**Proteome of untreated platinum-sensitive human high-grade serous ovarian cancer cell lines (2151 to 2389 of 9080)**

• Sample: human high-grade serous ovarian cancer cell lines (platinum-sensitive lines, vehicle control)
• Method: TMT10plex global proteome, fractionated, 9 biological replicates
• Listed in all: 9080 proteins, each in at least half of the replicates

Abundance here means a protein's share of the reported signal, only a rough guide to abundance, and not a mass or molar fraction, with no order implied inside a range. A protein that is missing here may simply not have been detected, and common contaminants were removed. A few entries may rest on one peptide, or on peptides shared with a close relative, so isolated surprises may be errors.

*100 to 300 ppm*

| Gene | Accession | Protein |
| --- | --- | --- |
| AAK1 | Q2M2I8 | AP2-associated protein kinase 1 |
| ABCB7 | O75027 | Iron-sulfur clusters transporter ABCB7, mitochondrial |
| ABHD10 | Q9NUJ1 | Palmitoyl-protein thioesterase ABHD10, mitochondrial |
| ADAM17 | P78536 | Disintegrin and metalloproteinase domain-containing protein 17 |
| AFG2B | Q9BVQ7 | ATPase family gene 2 protein homolog B |
| AGFG1 | P52594 | Arf-GAP domain and FG repeat-containing protein 1 |
| ALDH1L2 | Q3SY69 | Mitochondrial 10-formyltetrahydrofolate dehydrogenase |
| ALDH6A1 | Q02252 | Methylmalonate-semialdehyde/malonate-semialdehyde dehydrogenase [acylating], mitochondrial |
| APLP2 | Q06481 | Amyloid beta precursor like protein 2 |
| ARHGAP21 | Q5T5U3 | Rho GTPase-activating protein 21 |
| ARHGEF5 | Q12774 | Rho guanine nucleotide exchange factor 5 |
| ARID4B | Q4LE39 | AT-rich interactive domain-containing protein 4B |
| ARPC1A | Q92747 | Actin-related protein 2/3 complex subunit 1A |
| ASAH1 | Q13510 | Acid ceramidase |
| ASPSCR1 | Q9BZE9 | Tether containing UBX domain for GLUT4 |
| ASS1 | P00966 | Argininosuccinate synthase |
| BAG5 | Q9UL15 | BAG family molecular chaperone regulator 5 |
| BCAR3 | O75815 | Breast cancer anti-estrogen resistance protein 3 |
| BCAS2 | O75934 | Pre-mRNA-splicing factor SPF27 |
| BCAT2 | O15382 | Branched-chain-amino-acid aminotransferase, mitochondrial |
| BCCIP | Q9P287 | BRCA2 and CDKN1A-interacting protein |
| BRAF | P15056 | Serine/threonine-protein kinase B-raf |
| BRD9 | Q9H8M2 | Bromodomain-containing protein 9 |
| C9orf78 | Q9NZ63 | Splicing factor C9orf78 |
| CAP2 | P40123 | Adenylyl cyclase-associated protein 2 |
| CAVIN2 | O95810 | Caveolae-associated protein 2 |
| CBX5 | P45973 | Chromobox protein homolog 5 |
| CDC16 | Q13042 | Cell division cycle protein 16 homolog |
| CDC27 | P30260 | Cell division cycle protein 27 homolog |
| CDK5RAP3 | Q96JB5 | CDK5 regulatory subunit-associated protein 3 |
| CEP131 | Q9UPN4 | Centrosomal protein of 131 kDa |
| CERT1 | Q9Y5P4 | Ceramide transfer protein |
| CHAF1A | Q13111 | Chromatin assembly factor 1 subunit A |
| CHD2 | O14647 | Chromodomain-helicase-DNA-binding protein 2 |
| CHD6 | Q8TD26 | Chromodomain-helicase-DNA-binding protein 6 |
| CHUK | O15111 | Inhibitor of nuclear factor kappa-B kinase subunit alpha |
| CLMN | Q96JQ2 | Calmin |
| CNOT9 | Q92600 | CCR4-NOT transcription complex subunit 9 |
| COG2 | Q14746 | Conserved oligomeric Golgi complex subunit 2 |
| COG5 | Q9UP83 | Conserved oligomeric Golgi complex subunit 5 |
| COG7 | P83436 | Conserved oligomeric Golgi complex subunit 7 |
| COPE | O14579 | Coatomer subunit epsilon |
| CRABP2 | P29373 | Cellular retinoic acid-binding protein 2 |
| CSNK1A1 | P48729 | Casein kinase I isoform alpha |
| DBNL | Q9UJU6 | Drebrin-like protein |
| DBR1 | Q9UK59 | Lariat debranching enzyme |
| DDAH1 | O94760 | N(G),N(G)-dimethylarginine dimethylaminohydrolase 1 |
| DDX31 | Q9H8H2 | ATP-dependent DNA helicase DDX31 |
| DDX52 | Q9Y2R4 | Probable ATP-dependent RNA helicase DDX52 |
| DERA | Q9Y315 | Deoxyribose-phosphate aldolase |
| DHPS | P49366 | Deoxyhypusine synthase |
| DNAJC11 | Q9NVH1 | DnaJ homolog subfamily C member 11 |
| EBNA1BP2 | Q99848 | Probable rRNA-processing protein EBP2 |
| EDEM3 | Q9BZQ6 | ER degradation-enhancing alpha-mannosidase-like protein 3 |
| EHMT1 | Q9H9B1 | Histone-lysine N-methyltransferase EHMT1 |
| EIF2B2 | P49770 | Translation initiation factor eIF2B subunit beta |
| EIF6 | P56537 | Eukaryotic translation initiation factor 6 |
| ELOA | Q14241 | Elongin-A |
| EPB41L3 | Q9Y2J2 | Band 4.1-like protein 3 |
| ERLEC1 | Q96DZ1 | Endoplasmic reticulum lectin 1 |
| ERMP1 | Q7Z2K6 | Endoplasmic reticulum metallopeptidase 1 |
| ESRP1 | Q6NXG1 | Epithelial splicing regulatory protein 1 |
| EXOC3 | O60645 | Exocyst complex component 3 |
| FAM91A1 | Q658Y4 | Protein FAM91A1 |
| FAM98A | Q8NCA5 | Protein FAM98A |
| FANCD2 | Q9BXW9 | Fanconi anemia group D2 protein |
| FIP1L1 | Q6UN15 | Pre-mRNA 3'-end-processing factor FIP1 |
| FKBP15 | Q5T1M5 | FK506-binding protein 15 |
| FNBP1 | Q96RU3 | Formin-binding protein 1 |
| FUS | P35637 | RNA-binding protein FUS |
| GALE | Q14376 | UDP-glucose 4-epimerase |
| GATD3 | P0DPI2 | Glutamine amidotransferase-like class 1 domain-containing protein 3, mitochondrial |
| GBA1 | P04062 | Lysosomal acid glucosylceramidase |
| GBP1 | P32455 | Guanylate-binding protein 1 |
| GLB1 | P16278 | Beta-galactosidase |
| GMDS | O60547 | GDP-mannose 4,6 dehydratase |
| GNA13 | Q14344 | Guanine nucleotide-binding protein subunit alpha-13 |
| GOLGA2 | Q08379 | Golgin subfamily A member 2 |
| GORASP2 | Q9H8Y8 | Golgi reassembly-stacking protein 2 |
| GSK3B | P49841 | Glycogen synthase kinase-3 beta |
| GTF3C3 | Q9Y5Q9 | General transcription factor 3C polypeptide 3 |
| GTPBP1 | O00178 | GTP-binding protein 1 |
| H1-3 | P16402 | Histone H1.3 |
| HCCS | P53701 | Holocytochrome c-type synthase |
| HDAC7 | Q8WUI4 | Histone deacetylase 7 |
| HMGB2 | P26583 | High mobility group protein B2 |
| HNRNPA0 | Q13151 | Heterogeneous nuclear ribonucleoprotein A0 |
| HSPBP1 | Q9NZL4 | Hsp70-binding protein 1 |
| IDH3A | P50213 | Isocitrate dehydrogenase [NAD] subunit alpha, mitochondrial |
| IFI16 | Q16666 | Gamma-interferon-inducible protein 16 |
| INTS4 | Q96HW7 | Integrator complex subunit 4 |
| ITSN2 | Q9NZM3 | Intersectin-2 |
| KIF1C | O43896 | Kinesin-like protein KIF1C |
| KLC2 | Q9H0B6 | Kinesin light chain 2 |
| KPNA6 | O60684 | Importin subunit alpha-7 |
| LBR | Q14739 | Delta(14)-sterol reductase LBR |
| LEMD3 | Q9Y2U8 | Inner nuclear membrane protein Man1 |
| LIMCH1 | Q9UPQ0 | LIM and calponin homology domains-containing protein 1 |
| LRWD1 | Q9UFC0 | Leucine-rich repeat and WD repeat-containing protein 1 |
| LTV1 | Q96GA3 | Protein LTV1 homolog |
| MAP2K1 | Q02750 | Dual specificity mitogen-activated protein kinase kinase 1 |
| MAPK3 | P27361 | Mitogen-activated protein kinase 3 |
| MAT2B | Q9NZL9 | Methionine adenosyltransferase 2 subunit beta |
| MCTS1 | Q9ULC4 | Malignant T-cell-amplified sequence 1 |
| MGME1 | Q9BQP7 | Mitochondrial genome maintenance exonuclease 1 |
| MICALL1 | Q8N3F8 | MICAL-like protein 1 |
| MLH1 | P40692 | DNA mismatch repair protein Mlh1 |
| MRPL38 | Q96DV4 | Large ribosomal subunit protein mL38 |
| MRPS23 | Q9Y3D9 | Small ribosomal subunit protein mS23 |
| MRPS31 | Q92665 | Small ribosomal subunit protein mS31 |
| MRPS9 | P82933 | Small ribosomal subunit protein uS9m |
| NAPA | P54920 | Alpha-soluble NSF attachment protein |
| NDUFV1 | P49821 | NADH dehydrogenase [ubiquinone] flavoprotein 1, mitochondrial |
| NELFE | P18615 | Negative elongation factor E |
| NFXL1 | Q6ZNB6 | NF-X1-type zinc finger protein NFXL1 |
| NOL9 | Q5SY16 | Polynucleotide 5'-hydroxyl-kinase NOL9 |
| NOSIP | Q9Y314 | Nitric oxide synthase-interacting protein |
| NR3C1 | P04150 | Glucocorticoid receptor |
| NRAS | P01111 | GTPase NRas |
| NRBP1 | Q9UHY1 | Nuclear receptor-binding protein |
| NUCB2 | P80303 | Nucleobindin-2 |
| NUDCD3 | Q8IVD9 | NudC domain-containing protein 3 |
| NUP37 | Q8NFH4 | Nucleoporin Nup37 |
| OCIAD2 | Q56VL3 | OCIA domain-containing protein 2 |
| OSBPL11 | Q9BXB4 | Oxysterol-binding protein-related protein 11 |
| OSTF1 | Q92882 | Osteoclast-stimulating factor 1 |
| OTUD7B | Q6GQQ9 | OTU domain-containing protein 7B |
| OXSR1 | O95747 | Serine/threonine-protein kinase OSR1 |
| PANK4 | Q9NVE7 | 4'-phosphopantetheine phosphatase |
| PAPSS2 | O95340 | Bifunctional 3'-phosphoadenosine 5'-phosphosulfate synthase 2 |
| PARG | Q86W56 | Poly(ADP-ribose) glycohydrolase |
| PATL1 | Q86TB9 | Protein PAT1 homolog 1 |
| PCID2 | Q5JVF3 | PCI domain-containing protein 2 |
| PCYT2 | Q99447 | Ethanolamine-phosphate cytidylyltransferase |
| PDCD5 | O14737 | Programmed cell death protein 5 |
| PDE12 | Q6L8Q7 | 2',5'-phosphodiesterase 12 |
| PDHX | O00330 | Pyruvate dehydrogenase protein X component, mitochondrial |
| PDP1 | Q9P0J1 | [Pyruvate dehydrogenase [acetyl-transferring]]-phosphatase 1, mitochondrial |
| PFDN5 | Q99471 | Prefoldin subunit 5 |
| PFDN6 | O15212 | Prefoldin subunit 6 |
| PFKFB2 | O60825 | 6-phosphofructo-2-kinase/fructose-2,6-bisphosphatase 2 |
| PGAM5 | Q96HS1 | Serine/threonine-protein phosphatase PGAM5, mitochondrial |
| PI4K2A | Q9BTU6 | Phosphatidylinositol 4-kinase type 2-alpha |
| PLK1 | P53350 | Serine/threonine-protein kinase PLK1 |
| PLXNA1 | Q9UIW2 | Plexin-A1 |
| POFUT2 | Q9Y2G5 | GDP-fucose protein O-fucosyltransferase 2 |
| POGLUT3 | Q7Z4H8 | Protein O-glucosyltransferase 3 |
| PPAT | Q06203 | Amidophosphoribosyltransferase |
| PPIL2 | Q13356 | RING-type E3 ubiquitin-protein ligase PPIL2 |
| PPP1R7 | Q15435 | Protein phosphatase 1 regulatory subunit 7 |
| PPP4R2 | Q9NY27 | Serine/threonine-protein phosphatase 4 regulatory subunit 2 |
| PRIM1 | P49642 | DNA primase small subunit |
| PRKAA1 | Q13131 | 5'-AMP-activated protein kinase catalytic subunit alpha-1 |
| PRKACB | P22694 | cAMP-dependent protein kinase catalytic subunit beta |
| PRKAG1 | P54619 | 5'-AMP-activated protein kinase subunit gamma-1 |
| PRKCI | P41743 | Protein kinase C iota type |
| PTCD3 | Q96EY7 | Small ribosomal subunit protein mS39 |
| PTPA | Q15257 | Serine/threonine-protein phosphatase 2A activator |
| PTPN13 | Q12923 | Tyrosine-protein phosphatase non-receptor type 13 |
| PTPN14 | Q15678 | Tyrosine-protein phosphatase non-receptor type 14 |
| RAB10 | P61026 | Ras-related protein Rab-10 |
| RASA1 | P20936 | Ras GTPase-activating protein 1 |
| RB1 | P06400 | Retinoblastoma-associated protein |
| RBM10 | P98175 | RNA-binding protein 10 |
| RBM12B | Q8IXT5 | RNA-binding protein 12B |
| RBM6 | P78332 | RNA-binding protein 6 |
| RBMX | P38159 | RNA-binding motif protein, X chromosome |
| RBMXL1 | Q96E39 | RNA binding motif protein, X-linked-like-1 |
| RELCH | Q9P260 | RAB11-binding protein RELCH |
| RFTN1 | Q14699 | Raftlin |
| RNMT | O43148 | mRNA cap guanine-N(7) methyltransferase |
| RPL34 | P49207 | Large ribosomal subunit protein eL34 |
| RPP40 | O75818 | Ribonuclease P protein subunit p40 |
| RPRD1B | Q9NQG5 | Regulation of nuclear pre-mRNA domain-containing protein 1B |
| RPS20 | P60866 | Small ribosomal subunit protein uS10 |
| RSU1 | Q15404 | Ras suppressor protein 1 |
| RTF2 | Q9BY42 | Replication termination factor 2 |
| SCAF8 | Q9UPN6 | SR-related and CTD-associated factor 8 |
| SCCPDH | Q8NBX0 | Saccharopine dehydrogenase-like oxidoreductase |
| SDF4 | Q9BRK5 | 45 kDa calcium-binding protein |
| SEC24A | O95486 | Protein transport protein Sec24A |
| SFN | P31947 | 14-3-3 protein sigma |
| SGPL1 | O95470 | Sphingosine-1-phosphate lyase 1 |
| SH3GLB1 | Q9Y371 | Endophilin-B1 |
| SH3GLB2 | Q9NR46 | Endophilin-B2 |
| SHMT1 | P34896 | Serine hydroxymethyltransferase, cytosolic |
| SIRPA | P78324 | Tyrosine-protein phosphatase non-receptor type substrate 1 |
| SLC25A11 | Q02978 | Mitochondrial 2-oxoglutarate/malate carrier protein |
| SLC2A1 | P11166 | Solute carrier family 2, facilitated glucose transporter member 1 |
| SLC30A1 | Q9Y6M5 | Proton-coupled zinc antiporter SLC30A1 |
| SLC4A7 | Q9Y6M7 | Sodium bicarbonate cotransporter 3 |
| SLFN5 | Q08AF3 | Schlafen family member 5 |
| SMC6 | Q96SB8 | Structural maintenance of chromosomes protein 6 |
| SNRPA | P09012 | U1 small nuclear ribonucleoprotein A |
| SNRPB | P14678 | Small nuclear ribonucleoprotein-associated proteins B and B' |
| SNRPD3 | P62318 | Small nuclear ribonucleoprotein Sm D3 |
| SNRPG | P62308 | Small nuclear ribonucleoprotein G |
| SNTB2 | Q13425 | Beta-2-syntrophin |
| SNX27 | Q96L92 | Sorting nexin-27 |
| SPAG7 | O75391 | Sperm-associated antigen 7 |
| SPDL1 | Q96EA4 | Protein Spindly |
| STAM2 | O75886 | Signal transducing adapter molecule 2 |
| STIM1 | Q13586 | Stromal interaction molecule 1 |
| SYAP1 | Q96A49 | Synapse-associated protein 1 |
| TBC1D2 | Q9BYX2 | TBC1 domain family member 2A |
| TCEAL4 | Q96EI5 | Transcription elongation factor A protein-like 4 |
| TCF20 | Q9UGU0 | Transcription factor 20 |
| TELO2 | Q9Y4R8 | Telomere length regulation protein TEL2 homolog |
| TGOLN2 | O43493 | Trans-Golgi network integral membrane protein 2 |
| THNSL1 | Q8IYQ7 | Threonine synthase-like 1 |
| THUMPD3 | Q9BV44 | tRNA (guanine(6)-N(2))-methyltransferase THUMP3 |
| THYN1 | Q9P016 | Thymocyte nuclear protein 1 |
| TMTC3 | Q6ZXV5 | Protein O-mannosyl-transferase TMTC3 |
| TNS1 | Q9HBL0 | Tensin-1 |
| TOE1 | Q96GM8 | Target of EGR1 protein 1 |
| TPD52 | P55327 | Tumor protein D52 |
| TRA2B | P62995 | Transformer-2 protein homolog beta |
| TRMT6 | Q9UJA5 | tRNA (adenine(58)-N(1))-methyltransferase non-catalytic subunit TRM6 |
| TSFM | P43897 | Elongation factor Ts, mitochondrial |
| TSNAX | Q99598 | Translin-associated protein X |
| TTC4 | O95801 | Tetratricopeptide repeat protein 4 |
| UBE4A | Q14139 | Ubiquitin conjugation factor E4 A |
| UBLCP1 | Q8WVY7 | Ubiquitin-like domain-containing CTD phosphatase 1 |
| URB2 | Q14146 | Unhealthy ribosome biogenesis protein 2 homolog |
| USP8 | P40818 | Ubiquitin carboxyl-terminal hydrolase 8 |
| UTP25 | Q68CQ4 | U3 small nucleolar RNA-associated protein 25 homolog |
| VAPB | O95292 | Vesicle-associated membrane protein-associated protein B/C |
| VPS11 | Q9H270 | Vacuolar protein sorting-associated protein 11 homolog |
| VPS33A | Q96AX1 | Vacuolar protein sorting-associated protein 33A |
| VPS39 | Q96JC1 | Vam6/Vps39-like protein |
| WDFY3 | Q8IZQ1 | WD repeat and FYVE domain-containing protein 3 |
| WDR33 | Q9C0J8 | pre-mRNA 3' end processing protein WDR33 |
| WDR55 | Q9H6Y2 | WD repeat-containing protein 55 |
| XRCC1 | P18887 | DNA repair protein XRCC1 |
| YEATS2 | Q9ULM3 | YEATS domain-containing protein 2 |
| ZC3H7B | Q9UGR2 | Zinc finger CCCH domain-containing protein 7B |
| ZNF148 | Q9UQR1 | Zinc finger protein 148 |
| ZNF217 | O75362 | Zinc finger protein 217 |
| ZNF326 | Q5BKZ1 | DBIRD complex subunit ZNF326 |